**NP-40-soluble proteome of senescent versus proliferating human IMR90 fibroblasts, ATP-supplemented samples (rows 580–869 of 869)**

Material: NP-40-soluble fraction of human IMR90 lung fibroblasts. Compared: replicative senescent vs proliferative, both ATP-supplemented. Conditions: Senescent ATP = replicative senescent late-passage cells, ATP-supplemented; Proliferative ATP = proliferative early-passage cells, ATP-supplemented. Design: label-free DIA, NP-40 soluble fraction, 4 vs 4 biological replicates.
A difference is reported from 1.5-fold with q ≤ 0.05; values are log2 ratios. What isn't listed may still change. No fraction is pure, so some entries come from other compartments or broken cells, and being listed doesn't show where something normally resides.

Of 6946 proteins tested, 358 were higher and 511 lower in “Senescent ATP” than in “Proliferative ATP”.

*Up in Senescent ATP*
gene name	accession	description	log2 ratio	same direction in
SCRN2	Q96FV2	Secernin-2	+0.6	4/4
ALDH1B1	P30837	Aldehyde dehydrogenase X, mitochondrial	+0.6	4/4
GIPC2	Q8TF65	PDZ domain-containing protein GIPC2	+0.6	4/4
SIDT2	Q8NBJ9	SID1 transmembrane family member 2	+0.6	4/4
AGTRAP	Q6RW13	Type-1 angiotensin II receptor-associated protein	+0.6	4/4
TSPAN3	O60637	Tetraspanin-3	+0.6	4/4
CLIP4	Q8N3C7	CAP-Gly domain-containing linker protein 4	+0.6	3/3
SYNGR2	O43760	Synaptogyrin-2	+0.6	4/4
GSTM2	P28161	Glutathione S-transferase Mu 2	+0.6	4/4
TBC1D2	Q9BYX2	TBC1 domain family member 2A	+0.6	4/4
GM2A	P17900	Ganglioside GM2 activator	+0.6	4/4
SLC2A6	Q9UGQ3	Solute carrier family 2, facilitated glucose transporter member 6	+0.6	4/4
ETHE1	O95571	Persulfide dioxygenase ETHE1, mitochondrial	+0.6	4/4
LIPA	P38571	Lysosomal acid lipase/cholesteryl ester hydrolase	+0.6	4/4
FAM210B	Q96KR6	Protein FAM210B, mitochondrial	+0.6	4/4
A6NM71	A6NM71	PRA1 family protein	+0.6	4/4
SFXN3	Q9BWM7	Sideroflexin-3	+0.6	4/4
ATP6V0C	P27449	V-type proton ATPase 16 kDa proteolipid subunit c	+0.6	4/4
DHRS7	Q9Y394	Dehydrogenase/reductase SDR family member 7	+0.6	4/4
TCIRG1	Q13488	V-type proton ATPase 116 kDa subunit a 3	+0.6	4/4
ARMC9	Q7Z3E5	LisH domain-containing protein ARMC9	+0.6	4/4
RAB4B	P61018	Ras-related protein Rab-4B	+0.6	4/4
AKR1B1	P15121	Aldo-keto reductase family 1 member B1	+0.6	4/4
TMEM14C	Q9P0S9	Transmembrane protein 14C	+0.6	4/4
PLOD2	O00469	Procollagen-lysine,2-oxoglutarate 5-dioxygenase 2	+0.6	4/4
CD63	P08962	CD63 antigen	+0.6	4/4
TMEM260	Q9NX78	Protein O-mannosyl-transferase TMEM260	+0.6	4/4
HSD17B4	P51659	Peroxisomal multifunctional enzyme type 2	+0.6	4/4
LUM	P51884	Lumican	+0.6	4/4
SPATA20	Q8TB22	Spermatogenesis-associated protein 20	+0.6	4/4
SCP2	P22307	Sterol carrier protein 2	+0.6	4/4
PNPLA6	Q8IY17	Patatin-like phospholipase domain-containing protein 6	+0.6	4/4
SSH3	Q8TE77	Protein phosphatase Slingshot homolog 3	+0.6	4/4
SLC2A1	P11166	Solute carrier family 2, facilitated glucose transporter member 1	+0.6	4/4
AK1	P00568	Adenylate kinase isoenzyme 1	+0.6	4/4
CKB	P12277	Creatine kinase B-type	+0.6	4/4
MCEE	Q96PE7	Methylmalonyl-CoA epimerase, mitochondrial	+0.6	4/4
VAT1	Q99536	Synaptic vesicle membrane protein VAT-1 homolog	+0.6	4/4
JOSD2	Q8TAC2	Josephin-2	+0.6	4/4
ETFA	P13804	Electron transfer flavoprotein subunit alpha, mitochondrial	+0.6	4/4
NPC1	O15118	NPC intracellular cholesterol transporter 1	+0.6	4/4
ARL6IP5	O75915	PRA1 family protein 3	+0.6	4/4
TBC1D24	Q9ULP9	TBC1 domain family member 24	+0.6	4/4
LACTB	P83111	Serine beta-lactamase-like protein LACTB, mitochondrial	+0.6	4/4
TMLHE	Q9NVH6	Trimethyllysine dioxygenase, mitochondrial	+0.6	4/4
H6PD	O95479	GDH/6PGL endoplasmic bifunctional protein	+0.6	4/4
VAC14	Q08AM6	Protein VAC14 homolog	+0.6	4/4
AK5	Q9Y6K8	Adenylate kinase isoenzyme 5	+0.6	4/4
PLEC	Q15149	Plectin	+0.6	4/4
PSD3	Q9NYI0	PH and SEC7 domain-containing protein 3	+0.6	4/4
SMIM11	P58511	Small integral membrane protein 11	+0.6	4/4
EEA1	Q15075	Early endosome antigen 1	+0.6	4/4
P4HA1	P13674	Prolyl 4-hydroxylase subunit alpha-1	+0.6	4/4
HSDL2	Q6YN16	Hydroxysteroid dehydrogenase-like protein 2	+0.6	4/4
GSTM3	P21266	Glutathione S-transferase Mu 3	+0.6	4/4
EVI5L	Q96CN4	EVI5-like protein	+0.6	4/4
LYPLAL1	Q5VWZ2	Lysophospholipase-like protein 1	+0.6	4/4
TXNRD2	Q9NNW7	Thioredoxin reductase 2, mitochondrial	+0.6	4/4
DUSP3	P51452	Dual specificity protein phosphatase 3	+0.6	4/4
PRKG1	Q13976	cGMP-dependent protein kinase 1	+0.6	4/4
LTBP1	Q14766	Latent-transforming growth factor beta-binding protein 1	+0.6	4/4
CYP27A1	Q02318	Sterol 26-hydroxylase, mitochondrial	+0.6	4/4
MAN2B1	O00754	Lysosomal alpha-mannosidase	+0.6	4/4
ACAD8	Q9UKU7	Isobutyryl-CoA dehydrogenase, mitochondrial	+0.6	4/4
ATP13A3	A0A2R8Y635	Polyamine-transporting ATPase 13A3	+0.6	4/4
TSC1	A0A2R8Y5N2	TSC complex subunit 1	+0.6	4/4
SLC12A9	Q9BXP2	Solute carrier family 12 member 9	+0.6	4/4
NHLRC3	Q5JS37	NHL repeat-containing protein 3	+0.6	4/4
OPA3	Q9H6K4	Optic atrophy 3 protein	+0.6	4/4
LPCAT2	Q7L5N7	Lysophosphatidylcholine acyltransferase 2	+0.6	4/4
STEAP3	Q658P3	Metalloreductase STEAP3	+0.6	4/4
GNS	P15586	N-acetylglucosamine-6-sulfatase	+0.6	4/4
ACADS	P16219	Short-chain specific acyl-CoA dehydrogenase, mitochondrial	+0.6	4/4
PDE5A	O76074	cGMP-specific 3',5'-cyclic phosphodiesterase	+0.6	4/4
SLC52A2	Q9HAB3	Solute carrier family 52, riboflavin transporter, member 2	+0.6	4/4
FAS	P25445	Tumor necrosis factor receptor superfamily member 6	+0.6	4/4
IVD	P26440	Isovaleryl-CoA dehydrogenase, mitochondrial	+0.6	4/4
ABCC10	Q5T3U5	ATP-binding cassette sub-family C member 10	+0.6	4/4
RNF13	O43567	E3 ubiquitin-protein ligase RNF13	+0.6	4/4
PAFAH2	Q99487	Platelet-activating factor acetylhydrolase 2, cytoplasmic	+0.6	4/4

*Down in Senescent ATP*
gene	protein id	description	log2 ratio	same direction in
BRD4	O60885	Bromodomain-containing protein 4	-0.8	4/4
GABPB1	Q06547	GA-binding protein subunit beta-1	-0.8	4/4
DLGAP5	Q15398	Disks large-associated protein 5	-0.8	4/4
SHROOM2	Q13796	Protein Shroom2	-0.8	4/4
BRK1	Q8WUW1	Protein BRICK1	-0.8	4/4
VGLL4	Q14135	Transcription cofactor vestigial-like protein 4	-0.8	4/4
MTA2	O94776	Metastasis-associated protein MTA2	-0.8	4/4
ERCC6L	Q2NKX8	DNA excision repair protein ERCC-6-like	-0.8	4/4
PSIP1	O75475	PC4 and SFRS1-interacting protein	-0.8	4/4
EED	O75530	Polycomb protein EED	-0.8	4/4
SDHAF2	Q9NX18	Succinate dehydrogenase assembly factor 2, mitochondrial	-0.8	4/4
ZBTB21	Q9ULJ3	Zinc finger and BTB domain-containing protein 21	-0.8	3/3
JUND	P17535	Transcription factor JunD	-0.8	4/4
H1-1	Q02539	Histone H1.1	-0.8	4/4
ORC4	O43929	Origin recognition complex subunit 4	-0.8	4/4
TAF10	Q12962	Transcription initiation factor TFIID subunit 10	-0.8	4/4
SLC1A4	P43007	Neutral amino acid transporter A	-0.8	4/4
FOXP4	Q8IVH2	Forkhead box protein P4	-0.8	3/3
CDH6	P55285	Cadherin-6	-0.8	4/4
CDKN2AIPNL	Q96HQ2	CDKN2AIP N-terminal-like protein	-0.8	4/4
ALYREF	E9PB61	Aly/REF export factor	-0.8	4/4
HDAC7	Q8WUI4	Histone deacetylase 7	-0.8	4/4
NFYA	P23511	Nuclear transcription factor Y subunit alpha	-0.8	4/4
CENPK	Q9BS16	Centromere protein K	-0.8	2/2
CORO1A	P31146	Coronin-1A	-0.8	4/4
RNASEH2C	Q8TDP1	Ribonuclease H2 subunit C	-0.8	4/4
BCL7C	Q8WUZ0	B-cell CLL/lymphoma 7 protein family member C	-0.8	4/4
RBBP7	Q16576	Histone-binding protein RBBP7	-0.8	4/4
HAUS1	Q96CS2	HAUS augmin-like complex subunit 1	-0.8	4/4
SMNDC1	O75940	Survival of motor neuron-related-splicing factor 30	-0.8	4/4
KHDRBS3	O75525	KH domain-containing, RNA-binding, signal transduction-associated protein 3	-0.8	4/4
CHST3	Q7LGC8	Carbohydrate sulfotransferase 3	-0.8	4/4
LUC7L	Q9NQ29	Putative RNA-binding protein Luc7-like 1	-0.8	4/4
MORF4L2	Q15014	Mortality factor 4-like protein 2	-0.8	4/4
THBS3	P49746	Thrombospondin-3	-0.8	4/4
APCDD1L	Q8NCL9	Protein APCDD1-like	-0.8	4/4
SSNA1	O43805	Microtubule nucleation factor SSNA1	-0.8	4/4
CEMIP	Q8WUJ3	Cell migration-inducing and hyaluronan-binding protein	-0.8	4/4
NUDT15	Q9NV35	Nucleotide triphosphate diphosphatase NUDT15	-0.8	4/4
SMC6	Q96SB8	Structural maintenance of chromosomes protein 6	-0.8	4/4
GTF2F1	P35269	General transcription factor IIF subunit 1	-0.8	4/4
TOE1	Q96GM8	Target of EGR1 protein 1	-0.8	4/4
FEN1	P39748	Flap endonuclease 1	-0.8	4/4
JUNB	P17275	Transcription factor JunB	-0.8	4/4
TP53I11	O14683	Tumor protein p53-inducible protein 11	-0.8	4/4
POLR3A	O14802	DNA-directed RNA polymerase III subunit RPC1	-0.8	3/3
UBR7	Q8N806	Putative E3 ubiquitin-protein ligase UBR7	-0.8	4/4
PDGFRA	P16234	Platelet-derived growth factor receptor alpha	-0.7	4/4
STEEP1	Q9H5V9	STING ER exit protein	-0.7	4/4
RNASEH2A	O75792	Ribonuclease H2 subunit A	-0.7	4/4
RFC5	P40937	Replication factor C subunit 5	-0.7	4/4
FADS2	O95864	Acyl-CoA 6-desaturase	-0.7	4/4
SYF2	O95926	Pre-mRNA-splicing factor SYF2	-0.7	4/4
ALDH3A2	P51648	Aldehyde dehydrogenase family 3 member A2	-0.7	4/4
KLF12	Q9Y4X4	Krueppel-like factor 12	-0.7	4/4
NFIC	P08651	Nuclear factor 1 C-type	-0.7	4/4
PDS5B	Q9NTI5	Sister chromatid cohesion protein PDS5 homolog B	-0.7	4/4
CAMKK1	Q8N5S9	Calcium/calmodulin-dependent protein kinase kinase 1	-0.7	4/4
SLC43A3	Q8NBI5	Equilibrative nucleobase transporter 1	-0.7	4/4
MMTAG2	Q9BU76	Multiple myeloma tumor-associated protein 2	-0.7	4/4
RPLP1	P05386	Large ribosomal subunit protein P1	-0.7	4/4
IRF2BP2	Q7Z5L9	Interferon regulatory factor 2-binding protein 2	-0.7	4/4
ITPK1	Q13572	Inositol-tetrakisphosphate 1-kinase	-0.7	4/4
SEMA4C	Q9C0C4	Semaphorin-4C	-0.7	4/4
DPF3	Q92784	Zinc finger protein DPF3	-0.7	4/4
CCNC	P24863	Cyclin-C	-0.7	4/4
CDH2	P19022	Cadherin-2	-0.7	4/4
GOLM1	Q8NBJ4	Golgi membrane protein 1	-0.7	4/4
RBIS	Q8N0T1	Ribosomal biogenesis factor	-0.7	4/4
RCC2	Q9P258	Protein RCC2	-0.7	4/4
TMEM132A	Q24JP5	Transmembrane protein 132A	-0.7	4/4
DCTPP1	Q9H773	dCTP pyrophosphatase 1	-0.7	4/4
RRM1	P23921	Ribonucleoside-diphosphate reductase large subunit	-0.7	4/4
FUS	P35637	RNA-binding protein FUS	-0.7	4/4
NSMCE2	Q96MF7	E3 SUMO-protein ligase NSE2	-0.7	4/4
SAP30BP	Q9UHR5	SAP30-binding protein	-0.7	4/4
WDR12	Q9GZL7	Ribosome biogenesis protein WDR12	-0.7	4/4
RCC1	P18754	Regulator of chromosome condensation	-0.7	4/4
PSME3IP1	Q9GZU8	PSME3-interacting protein	-0.7	4/4
CYB5R2	Q6BCY4	NADH-cytochrome b5 reductase 2	-0.7	4/4
RSBN1L	Q6PCB5	Lysine-specific demethylase RSBN1L	-0.7	4/4
PTMS	P20962	Parathymosin	-0.7	4/4
PARP1	P09874	Poly [ADP-ribose] polymerase 1	-0.7	4/4
CCN1	O00622	CCN family member 1	-0.7	4/4
TRIP13	Q15645	Pachytene checkpoint protein 2 homolog	-0.7	4/4
MLLT11	Q13015	Protein AF1q	-0.7	4/4
RPA3	P35244	Replication protein A 14 kDa subunit	-0.7	4/4
NSMCE3	Q96MG7	Non-structural maintenance of chromosomes element 3 homolog	-0.7	4/4
WAC	Q9BTA9	WW domain-containing adapter protein with coiled-coil	-0.7	4/4
SCARA3	Q6AZY7	Scavenger receptor class A member 3	-0.7	4/4
RFC3	P40938	Replication factor C subunit 3	-0.7	4/4
CLDN4	O14493	Claudin-4	-0.7	4/4
ERVK3-1	B3KNS4	Endogenous retrovirus group K3 member 1	-0.7	3/3
TMA16	Q96EY4	Translation machinery-associated protein 16	-0.7	4/4
MORC3	Q14149	MORC family CW-type zinc finger protein 3	-0.7	4/4
TCEA1	P23193	Transcription elongation factor A protein 1	-0.7	4/4
JPT1	Q9UK76	Jupiter microtubule associated homolog 1	-0.7	4/4
HEXIM1	O94992	Protein HEXIM1	-0.7	4/4
CUEDC2	Q9H467	CUE domain-containing protein 2	-0.7	4/4
RSRC2	Q7L4I2	Arginine/serine-rich coiled-coil protein 2	-0.7	4/4
ADAM19	Q9H013	Disintegrin and metalloproteinase domain-containing protein 19	-0.7	4/4
MYCBP	Q99417	c-Myc-binding protein	-0.7	4/4
C1orf52	Q8N6N3	UPF0690 protein C1orf52	-0.7	4/4
CDYL	Q9Y232	Chromodomain Y-like protein	-0.7	4/4
HNRNPUL2	Q1KMD3	Heterogeneous nuclear ribonucleoprotein U-like protein 2	-0.7	4/4
ORC2	Q13416	Origin recognition complex subunit 2	-0.7	4/4
HMGA1	P17096	High mobility group protein HMG-I/HMG-Y	-0.7	4/4
IREB2	P48200	Iron-responsive element-binding protein 2	-0.7	4/4
RBBP4	Q09028	Histone-binding protein RBBP4	-0.7	4/4
COL2A1	P02458	Collagen alpha-1(II) chain	-0.7	4/4
ACVR1	Q04771	Activin receptor type-1	-0.7	4/4
SPAG7	O75391	Sperm-associated antigen 7	-0.7	4/4
COL13A1	Q5TAT6	Collagen alpha-1(XIII) chain	-0.7	4/4
CIZ1	Q9ULV3	Cip1-interacting zinc finger protein	-0.7	4/4
NME2P1	O60361	Putative nucleoside diphosphate kinase	-0.7	4/4
NDE1	Q9NXR1	Nuclear distribution protein nudE homolog 1	-0.7	4/4
KCMF1	Q9P0J7	E3 ubiquitin-protein ligase KCMF1	-0.7	4/4
SCD	O00767	Stearoyl-CoA desaturase	-0.7	4/4
HPF1	Q9NWY4	Histone PARylation factor 1	-0.7	4/4
ARID4B	Q4LE39	AT-rich interactive domain-containing protein 4B	-0.7	4/4
NFYB	P25208	Nuclear transcription factor Y subunit beta	-0.7	4/4
RIOX2	Q8IUF8	Ribosomal oxygenase 2	-0.7	4/4
GANC	Q8TET4	Neutral alpha-glucosidase C	-0.7	3/3
PIN4	Q9Y237	Peptidyl-prolyl cis-trans isomerase NIMA-interacting 4	-0.7	4/4
LRP8	Q14114	Low-density lipoprotein receptor-related protein 8	-0.7	4/4
BUD31	P41223	Protein BUD31 homolog	-0.6	4/4
SNCG	O76070	Gamma-synuclein	-0.6	4/4
MPHOSPH6	Q99547	M-phase phosphoprotein 6	-0.6	4/4
AQR	O60306	RNA helicase aquarius	-0.6	4/4
GTF3C4	Q9UKN8	General transcription factor 3C polypeptide 4	-0.6	4/4
GATAD2B	Q8WXI9	Transcriptional repressor p66-beta	-0.6	4/4
SLC19A1	P41440	Reduced folate transporter	-0.6	4/4
TCEAL4	Q96EI5	Transcription elongation factor A protein-like 4	-0.6	4/4
HNRNPDL	O14979	Heterogeneous nuclear ribonucleoprotein D-like	-0.6	4/4
NDFIP1	Q9BT67	NEDD4 family-interacting protein 1	-0.6	4/4
FOSL1	P15407	Fos-related antigen 1	-0.6	4/4
CFDP1	Q9UEE9	Craniofacial development protein 1	-0.6	4/4
GMEB1	Q9Y692	Glucocorticoid modulatory element-binding protein 1	-0.6	4/4
ISYNA1	Q9NPH2	Inositol-3-phosphate synthase 1	-0.6	4/4
ZNF185	O15231	Zinc finger protein 185	-0.6	4/4
ZNF787	Q6DD87	Zinc finger protein 787	-0.6	4/4
BRD3	Q15059	Bromodomain-containing protein 3	-0.6	4/4
MEPCE	Q7L2J0	7SK snRNA methylphosphate capping enzyme	-0.6	4/4
SZRD1	Q7Z422	SUZ RNA-binding domain-containing	-0.6	4/4
POLR2A	P24928	DNA-directed RNA polymerase II subunit RPB1	-0.6	4/4
MRGBP	Q9NV56	MRG/MORF4L-binding protein	-0.6	4/4
RTF2	Q9BY42	Replication termination factor 2	-0.6	4/4
CWC27	Q6UX04	Spliceosome-associated protein CWC27 homolog	-0.6	4/4
DPF2	Q92785	Zinc finger protein ubi-d4	-0.6	4/4
HDAC2	Q92769	Histone deacetylase 2	-0.6	4/4
SMARCA4	P51532	SWI/SNF-related matrix-associated actin-dependent regulator of chromatin subfamily A member 4	-0.6	4/4
C5orf24	Q7Z6I8	UPF0461 protein C5orf24	-0.6	4/4
SEPTIN10	Q9P0V9	Septin-10	-0.6	4/4
MAGI3	Q5TCQ9	Membrane-associated guanylate kinase, WW and PDZ domain-containing protein 3	-0.6	4/4
NASP	P49321	Nuclear autoantigenic sperm protein	-0.6	4/4
MAGI1	Q96QZ7	Membrane-associated guanylate kinase, WW and PDZ domain-containing protein 1	-0.6	4/4
CASP2	P42575	Caspase-2	-0.6	4/4
MARCKS	P29966	Myristoylated alanine-rich C-kinase substrate	-0.6	4/4
SUMO2	P61956	Small ubiquitin-related modifier 2	-0.6	4/4
PFAS	O15067	Phosphoribosylformylglycinamidine synthase	-0.6	4/4
GTF3C5	Q9Y5Q8	General transcription factor 3C polypeptide 5	-0.6	4/4
FRG1	Q14331	Protein FRG1	-0.6	4/4
PM20D2	Q8IYS1	Xaa-Arg dipeptidase	-0.6	4/4
RPA1	P27694	Replication protein A 70 kDa DNA-binding subunit	-0.6	4/4
RC3H1	Q5TC82	Roquin-1	-0.6	4/4
CABIN1	Q9Y6J0	Calcineurin-binding protein cabin-1	-0.6	4/4
OGFOD1	Q8N543	Prolyl 3-hydroxylase OGFOD1	-0.6	4/4
GLI2	P10070	Zinc finger protein GLI2	-0.6	4/4
RAB31	Q13636	Ras-related protein Rab-31	-0.6	4/4
DHPS	P49366	Deoxyhypusine synthase	-0.6	4/4
RTF1	Q92541	RNA polymerase-associated protein RTF1 homolog	-0.6	4/4
COLEC12	Q5KU26	Collectin-12	-0.6	2/2
SGF29	Q96ES7	SAGA-associated factor 29	-0.6	4/4
NELFE	P18615	Negative elongation factor E	-0.6	4/4
SUDS3	Q9H7L9	Sin3 histone deacetylase corepressor complex component SDS3	-0.6	4/4
MAPK8	P45983	Mitogen-activated protein kinase 8	-0.6	4/4
WAPL	Q7Z5K2	Wings apart-like protein homolog	-0.6	4/4
RNF40	O75150	E3 ubiquitin-protein ligase BRE1B	-0.6	4/4
TAGLN3	Q9UI15	Transgelin-3	-0.6	4/4
ZNF593	O00488	Zinc finger protein 593	-0.6	4/4
OSBPL10	Q9BXB5	Oxysterol-binding protein-related protein 10	-0.6	4/4
NRF1	Q16656	Nuclear respiratory factor 1	-0.6	4/4
CTTNBP2	Q8WZ74	Cortactin-binding protein 2	-0.6	3/3
CWF19L1	Q69YN2	CWF19-like protein 1	-0.6	4/4
UTP25	Q68CQ4	U3 small nucleolar RNA-associated protein 25 homolog	-0.6	4/4
LIN54	Q6MZP7	Protein lin-54 homolog	-0.6	4/4
EYA3	Q99504	Protein phosphatase EYA3	-0.6	4/4
CRNKL1	Q9BZJ0	Crooked neck-like protein 1	-0.6	4/4
MAFF	Q9ULX9	Transcription factor MafF	-0.6	4/4
CCNT1	O60563	Cyclin-T1	-0.6	4/4
WBP4	O75554	WW domain-binding protein 4	-0.6	4/4
CCDC82	Q8N4S0	Coiled-coil domain-containing protein 82	-0.6	4/4
MORF4L1	Q9UBU8	Mortality factor 4-like protein 1	-0.6	4/4
CCDC97	Q96F63	Coiled-coil domain-containing protein 97	-0.6	4/4
RIOK2	Q9BVS4	Serine/threonine-protein kinase RIO2	-0.6	4/4
HNRNPR	O43390	Heterogeneous nuclear ribonucleoprotein R	-0.6	4/4
SPHK1	Q9NYA1	Sphingosine kinase 1	-0.6	4/4
SSRP1	Q08945	FACT complex subunit SSRP1	-0.6	4/4
ELL2	O00472	RNA polymerase II elongation factor ELL2	-0.6	4/4
PPWD1	Q96BP3	Peptidylprolyl isomerase domain and WD repeat-containing protein 1	-0.6	4/4
NCBP3	Q53F19	Nuclear cap-binding protein subunit 3	-0.6	4/4
C12orf57	Q99622	Protein C10	-0.6	4/4
WIZ	O95785	Protein Wiz	-0.6	4/4
DNAJC15	Q9Y5T4	DnaJ homolog subfamily C member 15	-0.6	4/4
U2AF2	P26368	Splicing factor U2AF 65 kDa subunit	-0.6	4/4
BCAR3	O75815	Breast cancer anti-estrogen resistance protein 3	-0.6	4/4
RPS27	P42677	Small ribosomal subunit protein eS27	-0.6	4/4
UAP1	Q16222	UDP-N-acetylhexosamine pyrophosphorylase	-0.6	4/4
SORT1	Q99523	Sortilin	-0.6	4/4
PRSS12	P56730	Neurotrypsin	-0.6	4/4